**A0A5F9DBD2 (Aldedh domain-containing protein) in Oryctolagus cuniculus**

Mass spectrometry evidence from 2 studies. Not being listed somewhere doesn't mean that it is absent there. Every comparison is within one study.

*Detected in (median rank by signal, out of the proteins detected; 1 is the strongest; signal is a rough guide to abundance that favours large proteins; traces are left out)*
liver | no. 18 of 1100 (1 study)
liver (Oryctolagus cuniculus with Rabbit haemorrhagic disease virus) | no. 19 of 1200 (1 study)
heart left ventricle | no. 180 of 4300 (1 study)